Title: Zc3h7a Zinc finger CCCH type-containing 7 A, Mus musculus [E9PWW6]

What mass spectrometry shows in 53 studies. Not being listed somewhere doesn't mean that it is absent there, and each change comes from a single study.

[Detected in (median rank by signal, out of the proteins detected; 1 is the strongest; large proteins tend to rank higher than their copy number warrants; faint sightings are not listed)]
- forearm bone; #1100 of 6400 (1 study)
- femur; #1200 of 6200 (1 study)
- pelvis; #1300 of 6100 (1 study)
- calvaria; #1800 of 4600 (1 study)
- B cells; #2400 of 7500 (1 study)
- NIH-3T3 cells; #2800 of 6800 (1 study)
- N9 microglia; #2800 of 6300 (1 study)
- Th2 cells; #3100 of 7200 (2 studies, 2600 to 3500)
- CD4+ T cells; #3100 of 7100 (3 studies, 2400 to 3100)
- blood progenitor cells; #3300 of 8300 (1 study)
- pancreas; #3300 of 7900 (1 study)
- NSC-34 cells; #3000 of 6300 (1 study)
- lymph node T cells; #3300 of 7000 (1 study)
- hepatoma cells; #3600 of 8600 (1 study)
- embryonic fibroblasts; #3500 of 7300 (4 studies, 1600 to 3800)
- cortical astrocytes; #3400 of 6500 (1 study)
- IMG microglial cells; #3700 of 7700 (2 studies, 3100 to 4300)
- CD8+ T cells; #3800 of 7200 (4 studies, 2200 to 4100)
- cytotoxic T cells; #3600 of 6300 (2 studies, 3500 to 3700)
- podocytes; #4000 of 7400 (1 study)
- MH22a cells; #3900 of 6300 (1 study)
- bone marrow-derived macrophages; #4100 of 7100 (2 studies, 3400 to 4800)
- C2C12 cells; #4200 of 7200 (1 study)
- lung; #4400 of 7900 (1 study)
- mast cells; #4200 of 6600 (1 study)
- bone marrow inflammatory monocytes; #4200 of 6700 (1 study)
- brain; #4900 of 8900 (2 studies, 3200 to 6700)
- liver; #4900 of 8300 (6 studies, 4500 to 6500)
- MIN6 cells; #5000 of 8300 (1 study)
- ML-1 cells; #4600 of 7000 (1 study)
- embryonic stem cells; #4800 of 7200 (1 study)
- glomeruli; #5800 of 9700 (1 study)
- hippocampus; #5100 of 7600 (2 studies, 4400 to 5900)
- fibroblasts; #5500 of 7900 (1 study)
- kidney glomerulus; #6100 of 8800 (1 study)
- kidney; #7000 of 11000 (1 study)

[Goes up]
- primary B cells from mouse lymph nodes, activated in culture | LPS + IL-4 stimulation vs naive | 2.4× (n=3)
- CD19+ B cells sorted from lymph nodes of adult C57BL/6 mice | LPS and IL-4 (24 h) vs naive | 3.5× (n=3)
- B cells purified from lymph nodes of adult C57BL/6 mice | anti-CD40 + IL-4 (40 h) vs naive | 3× (n=3)
- B cells purified from lymph nodes of adult C57BL/6 mice | anti-IgM + anti-CD40 (40 h) vs naive | 1.9× (n=3)
- B cells purified from lymph nodes of adult C57BL/6 mice | anti-IgM + anti-CD40 + IL-4 (40 h) vs naive | 2.2× (n=3)
- B cells purified from lymph nodes of adult C57BL/6 mice | anti-IgM + IL-4 (40 h) vs naive | 2.1× (n=3)
- bone marrow-derived macrophages differentiated in vitro with M-CSF from C57BL/6J mice | LPS (10 ng/ml, 24 h) vs untreated | 1.7× (n=4)
- intestinal epithelial cells isolated from the colon of mice | wild-type Citrobacter rodentium infection vs uninfected | 1.6× (n=2)
- sorted blood reticulocytes of mice | Maea conditional knockout (Vav1-Cre) vs wild type | 1.9× (n=2)

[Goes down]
- primary B cells from mouse lymph nodes, activated in culture | rapamycin vs no rapamycin, both with anti-IgM + anti-CD40 + IL-4 | 4.9× (n=3)
- bone marrow-derived macrophages differentiated in vitro with M-CSF from C57BL/6J mice | LPS plus dexamethasone vs LPS alone (24 h) | 1.5× (n=4)

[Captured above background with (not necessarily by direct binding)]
- biotinylated proteins captured from hippocampal CA1 pyramidal neurons of mice | Homer1 intrabody-TurboID vs control TurboID | 3.8× (n=4)
- streptavidin pull-downs from prostate of mice | Avi-PLEKHS1 pull-down vs untagged control pull-down, Pten wild type | 2.2× (n=2)